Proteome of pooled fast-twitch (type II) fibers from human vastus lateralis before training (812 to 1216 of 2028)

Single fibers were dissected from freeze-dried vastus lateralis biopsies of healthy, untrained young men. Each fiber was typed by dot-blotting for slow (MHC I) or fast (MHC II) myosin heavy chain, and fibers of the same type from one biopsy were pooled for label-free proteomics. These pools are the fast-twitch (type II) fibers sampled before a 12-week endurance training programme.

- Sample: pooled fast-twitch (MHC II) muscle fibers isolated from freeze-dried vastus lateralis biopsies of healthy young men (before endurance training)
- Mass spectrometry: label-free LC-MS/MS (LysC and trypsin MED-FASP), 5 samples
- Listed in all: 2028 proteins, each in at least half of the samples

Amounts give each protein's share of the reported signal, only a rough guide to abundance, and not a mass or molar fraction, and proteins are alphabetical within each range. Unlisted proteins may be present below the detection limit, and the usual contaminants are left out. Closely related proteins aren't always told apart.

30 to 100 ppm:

| gene name | description |
| --- | --- |
| A1BG | Alpha-1B-glycoprotein |
| ACAD8 | Isobutyryl-CoA dehydrogenase, mitochondrial |
| ACOT9 | Acyl-coenzyme A thioesterase 9, mitochondrial |
| AHSG | Alpha-2-HS-glycoprotein |
| APOA4 | Apolipoprotein A-IV |
| APOOL | MICOS complex subunit MIC27 |
| ARF1/ARF3 | ADP-ribosylation factor 1 |
| ARG1 | Arginase-1 |
| ARL6IP5 | PRA1 family protein 3 |
| BLVRA | Biliverdin reductase A |
| C11orf68 | UPF0696 protein C11orf68 |
| CEP152 | Centrosomal protein of 152 kDa |
| COPS4 | COP9 signalosome complex subunit 4 |
| CPNE3 | Copine-3 |
| CRKL | Crk-like protein |
| CTBP1 | C-terminal-binding protein 1 |
| DCXR | L-xylulose reductase |
| DHRS7B | Dehydrogenase/reductase SDR family member 7B |
| DNM1L | Dynamin-1-like protein |
| EIF3B | Eukaryotic translation initiation factor 3 subunit B |
| EZR | Ezrin |
| FXR1 | RNA-binding protein FXR1 |
| GRB2 | Growth factor receptor-bound protein 2 |
| HDGF | Hepatoma-derived growth factor |
| HINT2 | Adenosine 5'-monophosphoramidase HINT2 |
| HNRNPD | Heterogeneous nuclear ribonucleoprotein D0 |
| HSPB3 | Heat shock protein beta-3 |
| IGHV3-33 | Immunoglobulin heavy variable 3-33 |
| ISOC2 | Isochorismatase domain-containing protein 2 |
| JCHAIN | Immunoglobulin J chain |
| KIF5B | Kinesin-1 heavy chain |
| KNG1 | Kininogen-1 |
| L2HGDH | L-2-hydroxyglutarate dehydrogenase, mitochondrial |
| MYL6B | Myosin light chain 6B |
| NAXE | NAD(P)H-hydrate epimerase |
| NCCRP1 | F-box only protein 50 |
| NDUFA11 | NADH dehydrogenase [ubiquinone] 1 alpha subcomplex subunit 11 |
| NDUFS7 | NADH dehydrogenase [ubiquinone] iron-sulfur protein 7, mitochondrial |
| NQO2 | Ribosyldihydronicotinamide dehydrogenase [quinone] |
| OSBPL1A | Oxysterol-binding protein-related protein 1 |
| PPP1R2/PPP1R2B | Protein phosphatase inhibitor 2 |
| PRKAA2 | 5'-AMP-activated protein kinase catalytic subunit alpha-2 |
| PSMD3 | 26S proteasome non-ATPase regulatory subunit 3 |
| PSME2 | Proteasome activator complex subunit 2 |
| RBMX/RBMXL1 | RNA-binding motif protein, X chromosome |
| RPL5 | Large ribosomal subunit protein uL18 |
| SYNCRIP | Heterogeneous nuclear ribonucleoprotein Q |
| TMOD1 | Tropomodulin-1 |

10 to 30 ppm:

| gene | protein name |
| --- | --- |
| AARS1 | Alanine--tRNA ligase, cytoplasmic |
| AARSD1 | Alanyl-tRNA editing protein Aarsd1 |
| ABHD11 | sn-1-specific diacylglycerol lipase ABHD11 |
| ABLIM2 | Actin-binding LIM protein 2 |
| ACADSB | Short/branched chain specific acyl-CoA dehydrogenase, mitochondrial |
| ACOT13 | Acyl-coenzyme A thioesterase 13 |
| ACSF2 | Medium-chain acyl-CoA ligase ACSF2, mitochondrial |
| ACTC1/ACTG2 | Actin, alpha cardiac muscle 1 |
| ADH1B | All-trans-retinol dehydrogenase [NAD(+)] ADH1B |
| ADHFE1 | Hydroxyacid-oxoacid transhydrogenase, mitochondrial |
| AGMAT | Guanidino acid hydrolase, mitochondrial |
| AHSP | Alpha-hemoglobin-stabilizing protein |
| AIMP1 | Aminoacyl tRNA synthase complex-interacting multifunctional protein 1 |
| ALAD | Delta-aminolevulinic acid dehydratase |
| ALDH16A1 | Aldehyde dehydrogenase family 16 member A1 |
| ALDH3A2 | Aldehyde dehydrogenase family 3 member A2 |
| ALDH6A1 | Methylmalonate-semialdehyde/malonate-semialdehyde dehydrogenase [acylating], mitochondrial |
| AMBP | Protein AMBP |
| ANXA3 | Annexin A3 |
| AP2A2 | AP-2 complex subunit alpha-2 |
| APOB | Apolipoprotein B-100 |
| APOC1 | Apolipoprotein C-I |
| APOE | Apolipoprotein E |
| APOH | Beta-2-glycoprotein 1 |
| APOO | MICOS complex subunit MIC26 |
| APPL1 | DCC-interacting protein 13-alpha |
| APRT | Adenine phosphoribosyltransferase |
| ARF4 | ADP-ribosylation factor 4 |
| ARMT1 | Damage-control phosphatase ARMT1 |
| ARPC2 | Actin-related protein 2/3 complex subunit 2 |
| ASAH1 | Acid ceramidase |
| ATP6V1B2 | V-type proton ATPase subunit B, brain isoform |
| B2M | Beta-2-microglobulin |
| BAG6 | Large proline-rich protein BAG6 |
| BCAT2 | Branched-chain-amino-acid aminotransferase, mitochondrial |
| BCKDHA | 2-oxoisovalerate dehydrogenase subunit alpha, mitochondrial |
| BZW2 | eIF5-mimic protein 1 |
| CACNG1 | Voltage-dependent calcium channel gamma-1 subunit |
| CARM1 | Histone-arginine methyltransferase CARM1 |
| CAST | Calpastatin |
| CAVIN3 | Caveolae-associated protein 3 |
| CCT4 | T-complex protein 1 subunit delta |
| CD36 | Platelet glycoprotein 4 |
| CD59 | CD59 glycoprotein |
| CHMP4B | Charged multivesicular body protein 4b |
| CILP | Cartilage intermediate layer protein 1 |
| CIRBP | Cold-inducible RNA-binding protein |
| CLPP | ATP-dependent Clp protease proteolytic subunit, mitochondrial |
| CLTB | Clathrin light chain B |
| CNDP2 | Cytosolic non-specific dipeptidase |
| COL5A3 | Collagen alpha-3(V) chain |
| COPS8 | COP9 signalosome complex subunit 8 |
| COX7A2 | Cytochrome c oxidase subunit 7A2, mitochondrial |
| CP | Ceruloplasmin |
| CPNE1 | Copine-1 |
| CRYZ | Quinone oxidoreductase |
| CTSB | Cathepsin B |
| CYRIB | CYFIP-related Rac1 interactor B |
| CZIB | CXXC motif containing zinc binding protein |
| DCTPP1 | dCTP pyrophosphatase 1 |
| DDOST | Dolichyl-diphosphooligosaccharide--protein glycosyltransferase 48 kDa subunit |
| DDRGK1 | DDRGK domain-containing protein 1 |
| DDX19B | ATP-dependent RNA helicase DDX19B |
| DDX39B | Spliceosome RNA helicase DDX39B |
| DEPTOR | DEP domain-containing mTOR-interacting protein |
| DHRS7 | Dehydrogenase/reductase SDR family member 7 |
| DHRS7C | Dehydrogenase/reductase SDR family member 7C |
| DMBT1 | Scavenger receptor cysteine-rich domain-containing protein DMBT1 |
| DNAJB2 | DnaJ homolog subfamily B member 2 |
| DNM2 | Dynamin-2 |
| DPP7 | Dipeptidyl peptidase 2 |
| DPT | Dermatopontin |
| DSTN | Destrin |
| DTNA | Dystrobrevin alpha |
| DYNC1I2 | Cytoplasmic dynein 1 intermediate chain 2 |
| ECPAS | Proteasome adapter and scaffold protein ECM29 |
| EDF1 | Endothelial differentiation-related factor 1 |
| EEA1 | Early endosome antigen 1 |
| EEF1A1/EEF1A1P5 | Elongation factor 1-alpha 1 |
| EHBP1L1 | EH domain-binding protein 1-like protein 1 |
| EHD1 | EH domain-containing protein 1 |
| EIF1 | Eukaryotic translation initiation factor 1 |
| EIF3E | Eukaryotic translation initiation factor 3 subunit E |
| EIF3F | Eukaryotic translation initiation factor 3 subunit F |
| EIF3J | Eukaryotic translation initiation factor 3 subunit J |
| EIF3K | Eukaryotic translation initiation factor 3 subunit K |
| EIF4B | Eukaryotic translation initiation factor 4B |
| EIF6 | Eukaryotic translation initiation factor 6 |
| EMD | Emerin |
| EML1 | Echinoderm microtubule-associated protein-like 1 |
| ENDOD1 | Endonuclease domain-containing 1 protein |
| ENOPH1 | Enolase-phosphatase E1 |
| ESYT1 | Extended synaptotagmin-1 |
| ETHE1 | Persulfide dioxygenase ETHE1, mitochondrial |
| FAM162A | Protein FAM162A |
| FARSA | Phenylalanine--tRNA ligase alpha subunit |
| FARSB | Phenylalanine--tRNA ligase beta subunit |
| FASN | Fatty acid synthase |
| FECH | Ferrochelatase, mitochondrial |
| FIS1 | Mitochondrial fission 1 protein |
| FLNB | Filamin-B |
| FSD2 | Fibronectin type III and SPRY domain-containing protein 2 |
| FTL | Ferritin light chain |
| FUNDC2 | FUN14 domain-containing protein 2 |
| FXN | Frataxin, mitochondrial |
| G3BP1 | Ras GTPase-activating protein-binding protein 1 |
| G3BP2 | Ras GTPase-activating protein-binding protein 2 |
| GAA | Lysosomal alpha-glucosidase |
| GALK1 | Galactokinase |
| GARS1 | Glycine--tRNA ligase |
| GCDH | Glutaryl-CoA dehydrogenase, mitochondrial |
| GET3 | ATPase GET3 |
| GFM1 | Elongation factor G, mitochondrial |
| GGCT | Gamma-glutamylcyclotransferase |
| GLOD4 | Glyoxalase domain-containing protein 4 |
| GLRX5 | Glutaredoxin-related protein 5, mitochondrial |
| GMPR | GMP reductase 1 |
| GNAS | Guanine nucleotide-binding protein G(s) subunit alpha isoforms short |
| GNPDA1 | Glucosamine-6-phosphate deaminase 1 |
| GPS1 | COP9 signalosome complex subunit 1 |
| GPX4 | Phospholipid hydroperoxide glutathione peroxidase GPX4 |
| GSPT1 | Eukaryotic peptide chain release factor GTP-binding subunit ERF3A |
| GSTK1 | Glutathione S-transferase kappa 1 |
| GSTM1 | Glutathione S-transferase Mu 1 |
| GSTT1 | Glutathione S-transferase theta-1 |
| H6PD | GDH/6PGL endoplasmic bifunctional protein |
| HDAC6 | Protein deacetylase HDAC6 |
| HDHD2 | Haloacid dehalogenase-like hydrolase domain-containing protein 2 |
| HDHD5 | Haloacid dehalogenase-like hydrolase domain-containing 5 |
| HINT3 | Adenosine 5'-monophosphoramidase HINT3 |
| HNRNPA0 | Heterogeneous nuclear ribonucleoprotein A0 |
| HNRNPA3 | Heterogeneous nuclear ribonucleoprotein A3 |
| HNRNPC | Heterogeneous nuclear ribonucleoproteins C1/C2 |
| HNRNPDL | Heterogeneous nuclear ribonucleoprotein D-like |
| HNRNPH3 | Heterogeneous nuclear ribonucleoprotein H3 |
| HNRNPL | Heterogeneous nuclear ribonucleoprotein L |
| HSD17B4 | Peroxisomal multifunctional enzyme type 2 |
| HSD17B8 | (3R)-3-hydroxyacyl-CoA dehydrogenase |
| HTRA2 | Serine protease HTRA2, mitochondrial |
| HUWE1 | E3 ubiquitin-protein ligase HUWE1 |
| IBA57 | Iron-sulfur cluster assembly factor IBA57, mitochondrial |
| IDE | Insulin-degrading enzyme |
| IGHG3 | Immunoglobulin heavy constant gamma 3 |
| IGHV3-13 | Immunoglobulin heavy variable 3-13 |
| IGHV3-23 | Immunoglobulin heavy variable 3-23 |
| IGHV3-7 | Immunoglobulin heavy variable 3-7 |
| IGKV2-30 | Immunoglobulin kappa variable 2-30 |
| ILK | Scaffold protein ILK |
| IMPDH2 | Inosine-5'-monophosphate dehydrogenase 2 |
| IPO7 | Importin-7 |
| IQGAP1 | Ras GTPase-activating-like protein IQGAP1 |
| IRGQ | Immunity-related GTPase family Q protein |
| ITIH1 | Inter-alpha-trypsin inhibitor heavy chain H1 |
| ITIH2 | Inter-alpha-trypsin inhibitor heavy chain H2 |
| ITIH4 | Inter-alpha-trypsin inhibitor heavy chain H4 |
| IVD | Isovaleryl-CoA dehydrogenase, mitochondrial |
| KCTD12 | BTB/POZ domain-containing protein KCTD12 |
| KGD4 | Alpha-ketoglutarate dehydrogenase component 4 |
| KPNA3 | Importin subunit alpha-4 |
| LAMA4 | Laminin subunit alpha-4 |
| LDHD | Probable D-lactate dehydrogenase, mitochondrial |
| LGALS3 | Galectin-3 |
| LGALS7 | Galectin-7 |
| LGALSL | Galectin-related protein |
| LMO7 | LIM domain only protein 7 |
| LMOD2 | Leiomodin-2 |
| LSS | Lanosterol synthase |
| MAP2K1 | Dual specificity mitogen-activated protein kinase kinase 1 |
| MAP2K2 | Dual specificity mitogen-activated protein kinase kinase 2 |
| MAP2K6 | Dual specificity mitogen-activated protein kinase kinase 6 |
| MAPK1 | Mitogen-activated protein kinase 1 |
| MAVS | Mitochondrial antiviral-signaling protein |
| MCTS1 | Malignant T-cell-amplified sequence 1 |
| MCU | Calcium uniporter protein, mitochondrial |
| MECR | Enoyl-[acyl-carrier-protein] reductase, mitochondrial |
| MEMO1 | Protein MEMO1 |
| MIPEP | Mitochondrial intermediate peptidase |
| MPC2 | Mitochondrial pyruvate carrier 2 |
| MT-ND1 | NADH-ubiquinone oxidoreductase chain 1 |
| MTARC2 | Mitochondrial amidoxime reducing component 2 |
| MTPN | Myotrophin |
| MYL6 | Myosin light polypeptide 6 |
| NAPA | Alpha-soluble NSF attachment protein |
| NAPRT | Nicotinate phosphoribosyltransferase |
| NARS1 | Asparagine--tRNA ligase, cytoplasmic |
| NCL | Nucleolin |
| NDUFAF3 | NADH dehydrogenase [ubiquinone] 1 alpha subcomplex assembly factor 3 |
| NDUFB3 | NADH dehydrogenase [ubiquinone] 1 beta subcomplex subunit 3 |
| NDUFB6 | NADH dehydrogenase [ubiquinone] 1 beta subcomplex subunit 6 |
| NDUFV3 | NADH dehydrogenase [ubiquinone] flavoprotein 3, mitochondrial |
| NEDD8 | Ubiquitin-like protein NEDD8 |
| NES | Nestin |
| NIT1 | Deaminated glutathione amidase |
| NIT2 | Omega-amidase NIT2 |
| NLRX1 | NLR family member X1 |
| NONO | Non-POU domain-containing octamer-binding protein |
| NPLOC4 | Nuclear protein localization protein 4 homolog |
| NXN | Nucleoredoxin |
| OCIAD1 | OCIA domain-containing protein 1 |
| ORM2 | Alpha-1-acid glycoprotein 2 |
| OXSR1 | Serine/threonine-protein kinase OSR1 |
| PA2G4 | Proliferation-associated protein 2G4 |
| PABPC1 | Polyadenylate-binding protein 1 |
| PALLD | Palladin |
| PANK4 | 4'-phosphopantetheine phosphatase |
| PCBD1 | Pterin-4-alpha-carbinolamine dehydratase |
| PCCB | Propionyl-CoA carboxylase beta chain, mitochondrial |
| PCNT | Pericentrin |
| PDCD5 | Programmed cell death protein 5 |
| PDK2 | [Pyruvate dehydrogenase (acetyl-transferring)] kinase isozyme 2, mitochondrial |
| PDP1 | [Pyruvate dehydrogenase [acetyl-transferring]]-phosphatase 1, mitochondrial |
| PDXP | Chronophin |
| PEPD | Xaa-Pro dipeptidase |
| PFKFB1 | 6-phosphofructo-2-kinase/fructose-2,6-bisphosphatase 1 |
| PFN2 | Profilin-2 |
| PGD | 6-phosphogluconate dehydrogenase, decarboxylating |
| PGLS | 6-phosphogluconolactonase |
| PGM5 | Phosphoglucomutase-like protein 5 |
| PGRMC2 | Membrane-associated progesterone receptor component 2 |
| PIGR | Polymeric immunoglobulin receptor |
| PITRM1 | Presequence protease, mitochondrial |
| PLG | Plasminogen |
| PLGRKT | Plasminogen receptor (KT) |
| PLPBP | Pyridoxal phosphate homeostasis protein |
| PM20D1 | N-fatty-acyl-amino acid synthase/hydrolase PM20D1 |
| PMPCA | Mitochondrial-processing peptidase subunit alpha |
| PPA1 | Inorganic pyrophosphatase |
| PPA2 | Inorganic pyrophosphatase 2, mitochondrial |
| PPM1A | Protein phosphatase 1A |
| PPP1R12B | Protein phosphatase 1 regulatory subunit 12B |
| PPP1R27 | Protein phosphatase 1 regulatory subunit 27 |
| PPP1R7 | Protein phosphatase 1 regulatory subunit 7 |
| PPP3CA | Protein phosphatase 3 catalytic subunit alpha |
| PPP3R1 | Calcineurin subunit B type 1 |
| PRB3 | Basic salivary proline-rich protein 3 |
| PRELP | Prolargin |
| PRKAG1 | 5'-AMP-activated protein kinase subunit gamma-1 |
| PRKG1 | cGMP-dependent protein kinase 1 |
| PRMT1 | Protein arginine N-methyltransferase 1 |
| PRMT5 | Protein arginine N-methyltransferase 5 |
| PSMC1 | 26S proteasome regulatory subunit 4 |
| PSMD10 | 26S proteasome non-ATPase regulatory subunit 10 |
| PSMD11 | 26S proteasome non-ATPase regulatory subunit 11 |
| PSMD12 | 26S proteasome non-ATPase regulatory subunit 12 |
| PSMD14 | 26S proteasome non-ATPase regulatory subunit 14 |
| PSMD6 | 26S proteasome non-ATPase regulatory subunit 6 |
| PSMD7 | 26S proteasome non-ATPase regulatory subunit 7 |
| PSMF1 | Proteasome inhibitor PI31 subunit |
| PTGES3 | Prostaglandin E synthase 3 |
| PTGR1 | Prostaglandin reductase 1 |
| PTPA | Serine/threonine-protein phosphatase 2A activator |
| PTRHD1 | Putative peptidyl-tRNA hydrolase PTRHD1 |
| RAB10 | Ras-related protein Rab-10 |
| RAB11B/RAB11A | Ras-related protein Rab-11B |
| RAB14 | Ras-related protein Rab-14 |
| RAB7A | Ras-related protein Rab-7a |
| RABGGTA | Geranylgeranyl transferase type-2 subunit alpha |
| RAC1/RAC3 | Ras-related C3 botulinum toxin substrate 1 |
| RARS1 | Arginine--tRNA ligase, cytoplasmic |
| REEP5 | Receptor expression-enhancing protein 5 |
| RHOA | Transforming protein RhoA |
| RIDA | 2-iminobutanoate/2-iminopropanoate deaminase |
| RNF123 | E3 ubiquitin-protein ligase RNF123 |
| RPL13A | Large ribosomal subunit protein uL13 |
| RPL18A | Large ribosomal subunit protein eL20 |
| RPL23A | Large ribosomal subunit protein uL23 |
| RPL27 | Large ribosomal subunit protein eL27 |
| RPL7 | Large ribosomal subunit protein uL30 |
| RPLP1 | Large ribosomal subunit protein P1 |
| RPS11 | Small ribosomal subunit protein uS17 |
| RPS12 | Small ribosomal subunit protein eS12 |
| RPS13 | Small ribosomal subunit protein uS15 |
| RPS14 | Small ribosomal subunit protein uS11 |
| RPS15 | Small ribosomal subunit protein uS19 |
| RPS16 | Small ribosomal subunit protein uS9 |
| RPS17 | Small ribosomal subunit protein eS17 |
| RPS18 | Small ribosomal subunit protein uS13 |
| RPS19 | Small ribosomal subunit protein eS19 |
| RPS21 | Small ribosomal subunit protein eS21 |
| RPS28 | Small ribosomal subunit protein eS28 |
| RPS4X | Small ribosomal subunit protein eS4, X isoform |
| RPS6KA3 | Ribosomal protein S6 kinase alpha-3 |
| RSU1 | Ras suppressor protein 1 |
| RUVBL2 | RuvB-like 2 |
| RYR2 | Ryanodine receptor 2 |
| S100A10 | Protein S100-A10 |
| S100A11 | Protein S100-A11 |
| SARS2 | Serine--tRNA ligase, mitochondrial |
| SBDS | Ribosome maturation protein SBDS |
| SDHC | Succinate dehydrogenase cytochrome b560 subunit, mitochondrial |
| SDHD | Succinate dehydrogenase [ubiquinone] cytochrome b small subunit, mitochondrial |
| SERPINF1 | Pigment epithelium-derived factor |
| SERPING1 | Plasma protease C1 inhibitor |
| SESN1 | Sestrin-1 |
| SET | Protein SET |
| SETD7 | Histone-lysine N-methyltransferase SETD7 |
| SFPQ | Splicing factor, proline- and glutamine-rich |
| SGCB | Beta-sarcoglycan |
| SGCD | Delta-sarcoglycan |
| SGCG | Gamma-sarcoglycan |
| SIRT5 | NAD-dependent protein deacylase sirtuin-5, mitochondrial |
| SKP1 | S-phase kinase-associated protein 1 |
| SLC16A3 | Monocarboxylate transporter 4 |
| SLC25A20 | Mitochondrial carnitine/acylcarnitine carrier protein |
| SLIRP | SRA stem-loop-interacting RNA-binding protein, mitochondrial |
| SNRNP200 | U5 small nuclear ribonucleoprotein 200 kDa helicase |
| SNRPG/SNRPGP15 | Small nuclear ribonucleoprotein G |
| SOD3 | Extracellular superoxide dismutase [Cu-Zn] |
| SPR | Sepiapterin reductase |
| SRI | Sorcin |
| SRSF1 | Serine/arginine-rich splicing factor 1 |
| SRSF2 | Serine/arginine-rich splicing factor 2 |
| SRSF7 | Serine/arginine-rich splicing factor 7 |
| STRAP | Serine-threonine kinase receptor-associated protein |
| STUB1 | E3 ubiquitin-protein ligase CHIP |
| SUOX | Sulfite oxidase, mitochondrial |
| SYNJ2BP | Synaptojanin-2-binding protein |
| TACO1 | Translational activator of cytochrome c oxidase 1 |
| TAGLN2 | Transgelin-2 |
| TBC1D17 | TBC1 domain family member 17 |
| TBCA | Tubulin-specific chaperone A |
| TBCB | Tubulin-folding cofactor B |
| TFAM | Transcription factor A, mitochondrial |
| TGM2 | Protein-glutamine gamma-glutamyltransferase 2 |
| TIMM13 | Mitochondrial import inner membrane translocase subunit Tim13 |
| TINAGL1 | Tubulointerstitial nephritis antigen-like |
| TMEM109 | Voltage-gated monoatomic cation channel TMEM109 |
| TMEM205 | Transmembrane protein 205 |
| TMLHE | Trimethyllysine dioxygenase, mitochondrial |
| TNNT2 | Troponin T, cardiac muscle |
| TOM1L2 | TOM1-like protein 2 |
| TPD52L2 | Tumor protein D54 |
| TPP2 | Tripeptidyl-peptidase 2 |
| TRAP1 | Heat shock protein 75 kDa, mitochondrial |
| TRIP10 | Cdc42-interacting protein 4 |
| TSN | Translin |
| TUBB2A/TUBB2B | Tubulin beta-2A chain |
| TXNL1 | Thioredoxin-like protein 1 |
| TXNRD1 | Thioredoxin reductase 1, cytoplasmic |
| UBAC1 | Ubiquitin-associated domain-containing protein 1 |
| UBE2D1 | Ubiquitin-conjugating enzyme E2 D1 |
| UBE2D3/UBE2D2 | Ubiquitin-conjugating enzyme E2 D3 |
| UBE2M | NEDD8-conjugating enzyme Ubc12 |
| UBE2V1 | Ubiquitin-conjugating enzyme E2 variant 1 |
| UBQLN1 | Ubiquilin-1 |
| UBQLN4 | Ubiquilin-4 |
| USO1 | General vesicular transport factor p115 |
| USP13 | Ubiquitin carboxyl-terminal hydrolase 13 |
| USP9X | Ubiquitin carboxyl-terminal hydrolase 9X |
| VARS1 | Valine--tRNA ligase |
| VPS28 | Vacuolar protein sorting-associated protein 28 homolog |
| VTN | Vitronectin |
| VWA1 | von Willebrand factor A domain-containing protein 1 |
| XPNPEP1 | Xaa-Pro aminopeptidase 1 |
| XRCC6 | X-ray repair cross-complementing protein 6 |
| YWHAH | 14-3-3 protein eta |
| ZG16B | Pancreatic adenocarcinoma up-regulated factor |